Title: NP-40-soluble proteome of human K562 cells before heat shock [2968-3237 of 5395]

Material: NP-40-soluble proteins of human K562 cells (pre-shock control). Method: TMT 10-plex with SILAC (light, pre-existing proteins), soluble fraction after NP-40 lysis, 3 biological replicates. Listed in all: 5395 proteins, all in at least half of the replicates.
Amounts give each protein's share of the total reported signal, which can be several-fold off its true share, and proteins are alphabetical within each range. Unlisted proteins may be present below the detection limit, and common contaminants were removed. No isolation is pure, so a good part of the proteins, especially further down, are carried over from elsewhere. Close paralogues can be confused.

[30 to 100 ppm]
Gene	Protein	Known location
A0A0B4J2E5	Protein LOC102724159	
AAAS	Aladin	nucleus and nuclear pore complex
AACS	Acetoacetyl-CoA synthetase	cytoplasm and cytosol
AAGAB	Alpha- and gamma-adaptin-binding protein p34	cytoplasm and cytosol
ABCB8	Mitochondrial potassium channel ATP-binding subunit	mitochondrion
ABRAXAS2	BRISC complex subunit Abraxas 2	cytoplasm and nucleus
ABT1	Activator of basal transcription 1	nucleus and nucleolus
ACADSB	Short/branched chain specific acyl-CoA dehydrogenase, mitochondrial	mitochondrion
ACTR10	Actin-related protein 10	cytoplasm and cytoskeleton
ACTR1B	Beta-centractin	cytoplasm and cytoskeleton
AGFG1	Arf-GAP domain and FG repeat-containing protein 1	nucleus and cytoplasmic vesicle
AGPAT5	1-acyl-sn-glycerol-3-phosphate acyltransferase epsilon	endoplasmic reticulum and nucleus
AHCTF1	Protein ELYS	cytoplasm and nucleus
AK6	Adenylate kinase isoenzyme 6	
AKT1	RAC-alpha serine/threonine-protein kinase	cytoplasm and nucleus
ANKRD27	Ankyrin repeat domain-containing protein 27	early endosome and late endosome
ANKS1A	Ankyrin repeat and SAM domain-containing protein 1A	cytoplasm and cell projection
ANO10	Anoctamin-10	cell membrane
AP2S1	AP-2 complex subunit sigma	
AP3M1	AP-3 complex subunit mu-1	Golgi and cytoplasmic vesicle membrane
APOO	MICOS complex subunit	
ARFGEF1	Brefeldin A-inhibited guanine nucleotide-exchange protein 1	cytoplasm and perinuclear region
ARFRP1	ADP-ribosylation factor-related protein 1	Golgi
ARHGAP21	Rho GTPase-activating protein 21	Golgi and cell junction
ARHGEF12	Rho guanine nucleotide exchange factor 12	
ARPC5	Actin-related protein 2/3 complex subunit 5	cytoplasm and cytoskeleton
ASCC2	Activating signal cointegrator 1 complex subunit 2	nucleus
ASF1A	Histone chaperone ASF1A	nucleus and chromosome
ATG16L1	Autophagy-related protein 16-1	
ATG9A	Autophagy-related protein 9A	preautophagosomal structure membrane and cytoplasmic vesicle
ATP11C	Phospholipid-transporting ATPase	
ATP5MG	ATP synthase F(0) complex subunit g, mitochondrial	mitochondrion
BACH1	Transcription regulator protein BACH1	nucleus
BAG3	BAG family molecular chaperone regulator 3	nucleus and cytoplasm
BAZ1B	Tyrosine-protein kinase BAZ1B	nucleus
BOP1	Ribosome biogenesis protein BOP1	nucleus and nucleolus
BPNT2	Golgi-resident adenosine 3',5'-bisphosphate 3'-phosphatase	Golgi
BRAF	Serine/threonine-protein kinase B-raf	nucleus and cytoplasm
BRAP	BRCA1-associated protein	cytoplasm
BRK1	Protein BRICK1	cytoplasm and cytoskeleton
BTAF1	TATA-binding protein-associated factor 172	
C12ORF45	NOP protein chaperone 1	
CABIN1	Calcineurin-binding protein cabin-1	
CALM1	Calmodulin	
CASC3	Protein CASC3	cytoplasm and perinuclear region
CBR4	Carbonyl reductase family member 4	
CCDC22	Coiled-coil domain-containing protein 22	endosome and cytoplasm
CD151	Tetraspanin	
CD47	Leukocyte surface antigen CD47	cell membrane
CD59	CD59 glycoprotein	
CDAN1	Codanin-1	cytoplasm and nucleus
CDC40	Pre-mRNA-processing factor 17	nucleus
CDK13	Cyclin-dependent kinase 13	nucleus
CDK5RAP2	CDK5 regulatory subunit-associated protein 2	cytoplasm and cytoskeleton
CEP43	Centrosomal protein 43	cytoplasm and cytoskeleton
CIT	Citron Rho-interacting kinase	cytoplasm
CLCN3	Chloride channel protein	
COMMD10	COMM domain-containing protein 10	cytoplasm and nucleus
COQ5	2-methoxy-6-polyprenyl-1,4-benzoquinol methylase, mitochondrial	mitochondrion
CTDP1	RNA polymerase II subunit A C-terminal domain phosphatase	
CTU2	Cytoplasmic tRNA 2-thiolation protein 2	cytoplasm
DAD1	Dolichyl-diphosphooligosaccharide--protein glycosyltransferase subunit DAD1	
DBR1	Lariat debranching enzyme	nucleus
DCAF13	DDB1- and CUL4-associated factor 13	
DCTN3	Dynactin subunit 3	cytoplasm and cytoskeleton
DCUN1D5	DCN1-like protein	
DEF6	Differentially expressed in FDCP 6 homolog	cytoplasm and cell membrane
DENR	Density-regulated protein	
DHRS7	Dehydrogenase/reductase SDR family member 7	endoplasmic reticulum
DHX8	ATP-dependent RNA helicase DHX8	
DMAP1	DNA methyltransferase 1-associated protein 1	nucleus and cytoplasm
DOCK2	Dedicator of cytokinesis protein 2	endomembrane system and cytoplasm
DPH1	Diphthamide biosynthesis protein 1	
DRAP1	Dr1-associated corepressor	
DYNC1LI2	Cytoplasmic dynein 1 light intermediate chain 2	cytoplasm and cytoskeleton
E7EQ34	Golgi SNAP receptor complex member 2	
EARS2	Probable glutamate--tRNA ligase, mitochondrial	
EHBP1	EH domain-binding protein 1	cytoplasm and membrane
EHMT1	Histone-lysine N-methyltransferase EHMT1	nucleus and chromosome
EHMT2	Histone-lysine N-methyltransferase EHMT2	
EIF4E2	Eukaryotic translation initiation factor 4E type 2	
ELP6	Elongator complex protein 6	
EMC6	ER membrane protein complex subunit 6	endoplasmic reticulum
ERAL1	GTPase Era, mitochondrial	mitochondrion
ERGIC3	Endoplasmic reticulum-Golgi intermediate compartment protein 3	
ESPL1	Separin	cytoplasm and nucleus
FAM20B	Glycosaminoglycan xylosylkinase	Golgi
FARS2	Phenylalanine--tRNA ligase, mitochondrial	mitochondrion
FASTKD1	FAST kinase domain-containing protein 1, mitochondrial	mitochondrion
FBXO45	F-box/SPRY domain-containing protein 1	secreted and postsynaptic cell membrane
FIBP	Acidic fibroblast growth factor intracellular-binding protein	nucleus and endomembrane system
FMR1	Fragile X mental retardation protein 1	
FUCA2	Plasma alpha-L-fucosidase	secreted
GADD45GIP1	Large ribosomal subunit protein mL64	mitochondrion and nucleus
GCLC	Glutamate--cysteine ligase catalytic subunit	
GGA1	ADP-ribosylation factor-binding protein GGA1	Golgi and endosome membrane
GINS2	DNA replication complex GINS protein PSF2	nucleus and chromosome
GIPC1	PDZ domain-containing protein GIPC1	cytoplasm and membrane
GIT2	ARF GTPase-activating protein GIT2	
GLE1	mRNA export factor GLE1	nucleus and cytoplasm
GMPPA	Mannose-1-phosphate guanylyltransferase regulatory subunit alpha	cytoplasm
GNA11	Guanine nucleotide-binding protein subunit alpha-11	cell membrane and cytoplasm
GSTCD	Glutathione S-transferase C-terminal domain-containing protein	cytoplasm
H2AX	Histone H2AX	nucleus and chromosome
HAUS6	HAUS augmin-like complex subunit 6	
HCCS	Holocytochrome c-type synthase	mitochondrion and membrane
HEBP1	Heme-binding protein 1	cytoplasm
HELZ	Probable helicase with zinc finger domain	
HIBADH	3-hydroxyisobutyrate dehydrogenase, mitochondrial	mitochondrion
HMGN1	Non-histone chromosomal protein HMG-14	
HSDL1	Inactive hydroxysteroid dehydrogenase-like protein 1	mitochondrion
HSF1	Heat shock factor protein 1	
INTS14	Integrator complex subunit 14	
IRF2BPL	Probable E3 ubiquitin-protein ligase IRF2BPL	nucleus
IRF3	Interferon regulatory factor 3	
ISCU	Iron-sulfur cluster assembly enzyme ISCU, mitochondrial	
ITPKA	Inositol-trisphosphate 3-kinase A	cytoplasm and cytoskeleton
KCMF1	E3 ubiquitin-protein ligase KCMF1	cytoplasm and late endosome
KCTD15	BTB/POZ domain-containing protein KCTD15	nucleus
KDM3A	Lysine-specific demethylase 3A	
KHDC4	KH homology domain-containing protein 4	nucleus and cytoplasm
KIAA0196	WASH complex subunit strumpellin	
KIF23	Kinesin-like protein	
LANCL1	Glutathione S-transferase LANCL1	cytoplasm and cell membrane
LANCL2	LanC-like protein 2	nucleus and cytoplasm
LENG1	Leukocyte receptor cluster member 1	
LMTK2	Serine/threonine-protein kinase LMTK2	membrane
MAIP1	m-AAA protease-interacting protein 1, mitochondrial	mitochondrion
MAP2K4	Dual specificity mitogen-activated protein kinase kinase 4	cytoplasm and nucleus
MAP3K20	Mitogen-activated protein kinase kinase kinase 20	cytoplasm and nucleus
MBD3	Methyl-CpG-binding domain protein 3	nucleus and chromosome
MED4	Mediator of RNA polymerase II transcription subunit 4	nucleus
METTL2B	tRNA N(3)-cytidine methyltransferase METTL2B	cytoplasm
MICALL1	MICAL-like protein 1	recycling endosome membrane and late endosome membrane
MIEN1	Migration and invasion enhancer 1	cytoplasm and cytosol
MRPL14	Large ribosomal subunit protein uL14m	mitochondrion
MRPL15	Large ribosomal subunit protein uL15m	mitochondrion
MRPL17	39S ribosomal protein L17, mitochondrial	
MRPS23	Small ribosomal subunit protein mS23	mitochondrion
MRPS25	Small ribosomal subunit protein mS25	mitochondrion
MRPS5	Small ribosomal subunit protein uS5m	mitochondrion
MRPS7	28S ribosomal protein S7, mitochondrial	
MRRF	Ribosome-recycling factor, mitochondrial	mitochondrion
MTMR12	Myotubularin-related protein 12	cytoplasm and sarcoplasmic reticulum
MYH16	Putative uncharacterized protein MYH16	
MYL6	Myosin light polypeptide 6	
NCOR1	Nuclear receptor corepressor 1	
NDUFS8	NADH dehydrogenase [ubiquinone] iron-sulfur protein 8, mitochondrial	
NFKBIB	NF-kappa-B inhibitor beta	cytoplasm and nucleus
NOL7	U3 small nucleolar RNA-associated protein NOL7	nucleus and nucleolus
NOL9	Polynucleotide 5'-hydroxyl-kinase NOL9	nucleus and nucleolus
NR3C1	Glucocorticoid receptor	cytoplasm and nucleus
NSMCE4A	Non-structural maintenance of chromosomes element 4 homolog A	nucleus and chromosome
ORC3	Origin recognition complex subunit 3	nucleus and chromosome
OSTF1	Osteoclast-stimulating factor 1	cytoplasm
OXSM	3-oxoacyl-[acyl-carrier-protein] synthase, mitochondrial	mitochondrion
PARG	Poly(ADP-ribose) glycohydrolase	nucleus and cytoplasm
PAXX	Protein PAXX	nucleus and chromosome
PCLAF	PCNA-associated factor	nucleus and cytoplasm
PFKFB4	6-phosphofructo-2-kinase/fructose-2,6-bisphosphatase 4	
PGLS	6-phosphogluconolactonase	cytoplasm
PHKG2	Phosphorylase b kinase gamma catalytic chain, liver/testis isoform	
PHLDB1	Pleckstrin homology-like domain family B member 1	
PIH1D1	PIH1 domain-containing protein 1	nucleus
PIK3CB	Phosphatidylinositol 4,5-bisphosphate 3-kinase catalytic subunit beta isoform	cytoplasm and nucleus
PIN4	Peptidyl-prolyl cis-trans isomerase NIMA-interacting 4	nucleus and nucleolus
PLBD2	Putative phospholipase B-like 2	lysosome
PLPBP	Pyridoxal phosphate homeostasis protein	
PLXNB2	Plexin-B2	cell membrane
PMVK	Phosphomevalonate kinase	cytoplasm and cytosol
POLA2	DNA polymerase alpha subunit B	nucleus
POLR2C	DNA-directed RNA polymerase II subunit RPB3	nucleus
PPCS	Phosphopantothenate--cysteine ligase	
PPP1R14A	Protein phosphatase 1 regulatory subunit 14A	
PPP1R2	Protein phosphatase inhibitor 2	
PPP2R5A	Serine/threonine-protein phosphatase 2A 56 kDa regulatory subunit alpha isoform	cytoplasm and nucleus
PRAME	Melanoma antigen preferentially expressed in tumors	nucleus and chromosome
PSPH	Phosphoserine phosphatase	
PTRH2	Peptidyl-tRNA hydrolase 2, mitochondrial	
PURB	Transcriptional regulator protein Pur-beta	nucleus
PYCRL	Pyrroline-5-carboxylate reductase	
QRSL1	Glutamyl-tRNA(Gln) amidotransferase subunit A, mitochondrial	mitochondrion
RAB13	Ras-related protein Rab-13	cell membrane and cytoplasmic vesicle membrane
RAB3IL1	Guanine nucleotide exchange factor for Rab-3A	
RABEPK	Rab9 effector protein with kelch motifs	cytoplasm and endosome membrane
RB1CC1	RB1-inducible coiled-coil protein 1	nucleus and cytoplasm
RBX1	E3 ubiquitin-protein ligase RBX1	cytoplasm and nucleus
REL	Proto-oncogene c-Rel	nucleus
REPIN1	DNA-binding protein REPIN1	nucleus and cytoplasm
RER1	Protein RER1	
RHAG	Ammonium transporter Rh type A	
RHOXF2B	Rhox homeobox family member 2B	nucleus
RIOK3	Serine/threonine-protein kinase RIO3	
RMDN1	Regulator of microtubule dynamics protein 1	cytoplasm and cytoskeleton
RNF103-CHMP3	Protein RNF103-CHMP3	
RNF14	E3 ubiquitin-protein ligase RNF14	cytoplasm and nucleus
RNF2	E3 ubiquitin-protein ligase RING2	nucleus and cytoplasm
ROS1	Proto-oncogene tyrosine-protein kinase ROS	cell membrane
RPL37A	60S ribosomal protein L37a	
RPLP2	Large ribosomal subunit protein P2	
RPRD1A	Regulation of nuclear pre-mRNA domain-containing protein 1A	nucleus
RPS29	40S ribosomal protein S29	
RRAGC	Ras-related GTP-binding protein C	cytoplasm and nucleus
RRM2B	Ribonucleoside-diphosphate reductase subunit M2 B	
RSBN1	Round spermatid basic protein 1	
RTN4IP1	NAD(P)H oxidoreductase RTN4IP1, mitochondrial	mitochondrion
S100A13	Protein S100-A13	cytoplasm and secreted
SAAL1	Protein SAAL1	
SCARB2	Lysosome membrane protein 2	lysosome
SCML2	Sex comb on midleg-like protein 2	nucleus
SDF2L1	Stromal cell-derived factor 2-like protein 1	endoplasmic reticulum
SEC23A	Protein transport protein Sec23A	
SEL1L	Protein sel-1 homolog 1	endoplasmic reticulum
SETD2	Histone-lysine N-methyltransferase SETD2	nucleus and chromosome
SF3B5	Splicing factor 3B subunit 5	nucleus
SGTA	Small glutamine-rich tetratricopeptide repeat-containing protein alpha	cytoplasm and nucleus
SLAIN2	SLAIN motif-containing protein 2	
SLC25A4	ADP/ATP translocase 1	mitochondrion and membrane
SLC29A1	Equilibrative nucleoside transporter 1	basolateral cell membrane and apical cell membrane
SLC35A4	SLC35A4 upstream open reading frame protein	mitochondrion
SLC4A2	Anion exchange protein 2	apical cell membrane and basolateral cell membrane
SLC7A1	High affinity cationic amino acid transporter 1	cell membrane
SMG1	Serine/threonine-protein kinase SMG1	
SNRPGP15	Putative small nuclear ribonucleoprotein G-like protein 15	nucleus
SNX3	Sorting nexin-3	early endosome and cytoplasmic vesicle
SOAT1	Sterol O-acyltransferase 1	endoplasmic reticulum
SQSTM1	Sequestosome-1	cytoplasmic vesicle and autophagosome
SRGAP2	SLIT-ROBO Rho GTPase-activating protein 2	cell membrane and cell projection
SRI	Sorcin	
SSX2	Protein SSX2	nucleus
STAT2	Signal transducer and activator of transcription 2	cytoplasm and nucleus
STK24	Serine/threonine-protein kinase 24	
STK38	Serine/threonine-protein kinase 38	nucleus and cytoplasm
STON2	Stonin-2	cytoplasm and membrane
SURF2	Surfeit locus protein 2	
TARBP1	tRNA (guanosine(18)-2'-O)-methyltransferase TARBP1	
TFB1M	Dimethyladenosine transferase 1, mitochondrial	mitochondrion
TFR2	Transferrin receptor protein 2	cell membrane and cytoplasm
THADA	tRNA (32-2'-O)-methyltransferase regulator THADA	
TIMM29	Mitochondrial import inner membrane translocase subunit Tim29	mitochondrion
TLK1	Serine/threonine-protein kinase tousled-like 1	nucleus
TMEM11	Transmembrane protein 11, mitochondrial	mitochondrion
TMEM115	Transmembrane protein 115	Golgi
TMEM14C	Transmembrane protein 14C	mitochondrion
TMEM41B	Transmembrane protein 41B	
TRAPPC4	Trafficking protein particle complex subunit 4	
TSPO	Putative peripheral benzodiazepine receptor-related protein	
TTI2	TELO2-interacting protein 2	
TUBGCP4	Gamma-tubulin complex component 4	cytoplasm and cytoskeleton
TUT4	Terminal uridylyltransferase 4	nucleus and cytoplasm
TXNDC12	Thioredoxin domain-containing protein 12	endoplasmic reticulum
TYW3	tRNA wybutosine-synthesizing protein 3 homolog	
UCHL3	Ubiquitin carboxyl-terminal hydrolase	
USP3	Ubiquitin carboxyl-terminal hydrolase 3	
UTP4	U3 small nucleolar RNA-associated protein 4 homolog	
VPS16	Vacuolar protein sorting-associated protein 16 homolog	late endosome membrane and lysosome
VPS25	Vacuolar protein-sorting-associated protein 25	
VPS41	Vacuolar protein sorting-associated protein 41 homolog	endosome membrane and late endosome membrane
WARS2	Tryptophan--tRNA ligase, mitochondrial	mitochondrion
WDR37	WD repeat-containing protein 37	cytoplasm and nucleus
WDR6	WD repeat-containing protein 6	
WDR75	WD repeat-containing protein 75	nucleus and nucleolus
WDR89	WD repeat-containing protein 89	
WIZ	Protein Wiz	
YBX3	Y-box-binding protein 3	cytoplasm and nucleus
YDJC	Carbohydrate deacetylase	
YJU2	Splicing factor YJU2	nucleus
ZDHHC5	Palmitoyltransferase ZDHHC5	cell membrane and synapse
ZFC3H1	Zinc finger C3H1 domain-containing protein	nucleus
ZNHIT6	Box C/D snoRNA protein 1	